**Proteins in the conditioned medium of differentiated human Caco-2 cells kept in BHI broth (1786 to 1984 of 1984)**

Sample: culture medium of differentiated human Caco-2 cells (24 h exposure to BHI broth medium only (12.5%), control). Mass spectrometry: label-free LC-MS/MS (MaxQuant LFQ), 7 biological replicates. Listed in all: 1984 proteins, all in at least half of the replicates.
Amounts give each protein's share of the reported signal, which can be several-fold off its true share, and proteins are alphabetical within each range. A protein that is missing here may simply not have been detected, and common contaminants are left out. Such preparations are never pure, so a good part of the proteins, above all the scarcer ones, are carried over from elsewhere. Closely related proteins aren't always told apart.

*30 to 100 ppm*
ACADS: annotated in: mitochondrion; ACAP2: annotated in: cell membrane and endosome membrane; AGPS: annotated in: peroxisome; ALPI: annotated in: cell membrane; AP3B1: annotated in: cytoplasmic vesicle and clathrin-coated vesicle membrane; AP3D1: annotated in: cytoplasm and Golgi; APPL1: annotated in: early endosome membrane and nucleus; ARAP1: annotated in: cytoplasm and Golgi; ATL2: annotated in: endoplasmic reticulum; ATP2A2/ATP2A1: annotated in: endoplasmic reticulum and sarcoplasmic reticulum membrane; ATP6V1H: annotated in: cytoplasmic vesicle and clathrin-coated vesicle membrane; BCKDHB: annotated in: mitochondrion; CARMIL1: annotated in: cytoplasm and cytoskeleton; CARS2: annotated in: mitochondrion; CASP3: annotated in: cytoplasm; CHDH: annotated in: mitochondrion; COL1A2: annotated in: secreted and extracellular space; COX4I1: annotated in: mitochondrion; CPM: annotated in: cell membrane.
CSNK1A1: annotated in: cytoplasm and cytoskeleton; CSTF3: annotated in: nucleus; CTH: annotated in: cytoplasm; CTPS2; CUL3: annotated in: nucleus and Golgi; CUL4A; DBT: annotated in: mitochondrion; DCTN1: annotated in: cytoplasm and cytoskeleton; DDI2: annotated in: cytoplasm and cytosol; DERA: annotated in: cytoplasm and cytoplasmic granule; DPEP1: annotated in: apical cell membrane and cell projection; DPP9: annotated in: cytoplasm and cytosol; ENDOD1: annotated in: secreted; ERAP2: annotated in: endoplasmic reticulum; FAHD2A/FAHD2B: annotated in: mitochondrion; FAM114A1: annotated in: cytoplasm; FAM98A; FIS1: annotated in: mitochondrion and peroxisome; FKBP10: annotated in: endoplasmic reticulum.
FTO: annotated in: nucleus and cytoplasm; FXR1: annotated in: cytoplasm and cytoplasmic ribonucleoprotein granule; GBA1: annotated in: lysosome; GCDH: annotated in: mitochondrion; GET4: annotated in: cytoplasm and cytosol; GPC1: annotated in: cell membrane and endosome; HGS: annotated in: cytoplasm and early endosome membrane; LDHD: annotated in: mitochondrion; LLGL2: annotated in: cytoplasm; LRRC47; LSM6: annotated in: cytoplasm and nucleus; M6PR: annotated in: lysosome; MAPK9/MAPK10: annotated in: cytoplasm and nucleus; MAT1A; MCCC1: annotated in: mitochondrion; MCEE: annotated in: mitochondrion; MMS19: annotated in: nucleus and cytoplasm; MSH2: annotated in: nucleus and chromosome; MSMO1: annotated in: endoplasmic reticulum.
MTREX: annotated in: nucleus and nucleoplasm; NADK2: annotated in: mitochondrion; NDUFAF7: annotated in: mitochondrion; NECTIN2: annotated in: cell membrane; NHP2: annotated in: nucleus and nucleolus; NMI: annotated in: cytoplasm and nucleus; NUMA1: annotated in: nucleus and nucleoplasm; ORM1/ORM2: annotated in: secreted; PAIP1: annotated in: cytoplasm; PCCA: annotated in: mitochondrion; PCSK1N: annotated in: secreted and Golgi; PDHX: annotated in: mitochondrion; PFDN1; PFN2: annotated in: cytoplasm and cytoskeleton; PKP2: annotated in: nucleus and cell junction; PLPBP; PPP2R5E: annotated in: cytoplasm; PSMG4; PTGES2: annotated in: Golgi and cytoplasm.
RAB18: annotated in: endoplasmic reticulum and Golgi; RBM14: annotated in: nucleus and nucleolus; RGPD3/RGPD8/RGPD1/…; RIC8A: annotated in: cytoplasm and cell cortex; ROCK1: annotated in: cytoplasm and cytoskeleton; SACM1L: annotated in: endoplasmic reticulum and Golgi; SAMM50: annotated in: mitochondrion and cytoplasm; SEC23B: annotated in: cytoplasmic vesicle and copii-coated vesicle membrane; SEPHS2; SEPTIN8: annotated in: cytoplasm and cytoskeleton; SKIC2: annotated in: nucleus and cytoplasm; SKIC3: annotated in: cytoplasm and nucleus; SMARCC2/SMARCC1: annotated in: nucleus; SMYD5: annotated in: cytoplasm; SORL1: annotated in: Golgi and endosome membrane; SRRM1: annotated in: nucleus; SRRT: annotated in: nucleus and nucleoplasm; SRSF2/SRSF8: annotated in: nucleus and nucleoplasm; STAG2: annotated in: nucleus and chromosome.
STAT3: annotated in: cytoplasm and nucleus; TBC1D24: annotated in: cell membrane and cytoplasm; THOC2: annotated in: nucleus and cytoplasm; TJP2: annotated in: cell junction and adherens junction; TNPO3: annotated in: nucleus and cytoplasm; TP53RK: annotated in: cytoplasm and nucleus; TRIM25: annotated in: cytoplasm and stress granule; TRIP10: annotated in: cytoplasm and cytoskeleton; TTC1; TWF2: annotated in: cytoplasm and cytoskeleton; UBXN7: annotated in: nucleus; UFL1: annotated in: endoplasmic reticulum and cytoplasm; VAC14: annotated in: endosome membrane and microsome membrane.

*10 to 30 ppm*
ACOX1: annotated in: peroxisome; ACSF3: annotated in: mitochondrion; AGO2: annotated in: cytoplasm and p-body; AHCYL1/AHCYL2: annotated in: endoplasmic reticulum and cytoplasm; AKR7A3: annotated in: cytoplasm; ANXA6: annotated in: cytoplasm and melanosome; ARFGAP2: annotated in: cytoplasm and Golgi; ARFGEF2: annotated in: cytoplasm and membrane; ARHGAP18: annotated in: cytoplasm; ASNS; ATE1: annotated in: nucleus and cytoplasm; BAG6: annotated in: cytoplasm and cytosol; BDH1: annotated in: mitochondrion; C8orf82; CLINT1: annotated in: cytoplasm and perinuclear region; CNOT1: annotated in: cytoplasm and p-body; COQ9: annotated in: mitochondrion; CPSF2: annotated in: nucleus; CRAT: annotated in: endoplasmic reticulum and peroxisome; CSK: annotated in: cytoplasm and cell membrane; CTNNBL1: annotated in: nucleus and cytoplasm; CUL1; DCTN3: annotated in: cytoplasm and cytoskeleton; DCTN4: annotated in: cytoplasm and cytoskeleton; DDRGK1: annotated in: endoplasmic reticulum; DDX18: annotated in: nucleus and nucleolus; DDX42: annotated in: cytoplasm and nucleus; DHCR24: annotated in: endoplasmic reticulum and Golgi; DYNLT1: annotated in: Golgi and cytoplasm.
EPHX2: annotated in: cytoplasm and peroxisome; EXOC6B; FARP1: annotated in: cell membrane and synapse; GAK: annotated in: cytoplasm and perinuclear region; GBE1; GORASP2: annotated in: Golgi and endoplasmic reticulum; GPD1: annotated in: cytoplasm; HARS2: annotated in: mitochondrion; HK2: annotated in: mitochondrion and cytoplasm; IDH3A: annotated in: mitochondrion; IDH3B: annotated in: mitochondrion; IDH3G: annotated in: mitochondrion; INF2: annotated in: cytoplasm and perinuclear region; IREB2: annotated in: cytoplasm; IRF3: annotated in: cytoplasm and nucleus; KPNA6; KYAT1: annotated in: cytoplasm and cytosol; LAMTOR2: annotated in: late endosome membrane and lysosome; LZIC; MARCKS: annotated in: cell membrane and cytoplasm; MAVS: annotated in: mitochondrion and peroxisome; MMUT: annotated in: mitochondrion and cytoplasm; MOV10: annotated in: cytoplasm and p-body; NAA50: annotated in: cytoplasm and nucleus; NAPRT: annotated in: cytoplasm and cytosol; NCAPD2: annotated in: nucleus and cytoplasm; NDRG2: annotated in: cytoplasm and perinuclear region; NFS1: annotated in: mitochondrion and cytoplasm; NT5E: annotated in: cell membrane.
NUDT19: annotated in: peroxisome; NUDT2; NXF1: annotated in: nucleus and nucleoplasm; PDP1: annotated in: mitochondrion; PDS5A/PDS5B: annotated in: nucleus; PHYH: annotated in: peroxisome; PPM1A: annotated in: nucleus and cytoplasm; PQBP1: annotated in: nucleus and cytoplasmic granule; PRNP: annotated in: cell membrane and Golgi; PRPSAP1; PTBP3; RAB25: annotated in: cell membrane and cytoplasmic vesicle; RTN4IP1: annotated in: mitochondrion; SCCPDH; SEC16A: annotated in: endoplasmic reticulum and Golgi; SLC25A10: annotated in: mitochondrion; SMC1A: annotated in: nucleus and chromosome; SMCHD1: annotated in: chromosome; SNX6: annotated in: early endosome and early endosome membrane; SRPRB: annotated in: endoplasmic reticulum; STX12: annotated in: endosome membrane and Golgi; STXBP3: annotated in: cytoplasm and cytosol; TBC1D15: annotated in: cytoplasm; TBC1D23: annotated in: Golgi and cytoplasmic vesicle; TBL1XR1/TBL1Y/TBL1X: annotated in: nucleus; TPMT: annotated in: cytoplasm; TRIM3: annotated in: cytoplasm and early endosome; TUBG2/TUBG1: annotated in: cytoplasm and cytoskeleton; U2SURP: annotated in: nucleus.
UAP1L1; WAPL: annotated in: nucleus and chromosome; XPOT: annotated in: nucleus and cytoplasm.

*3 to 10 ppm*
CLPP: annotated in: mitochondrion.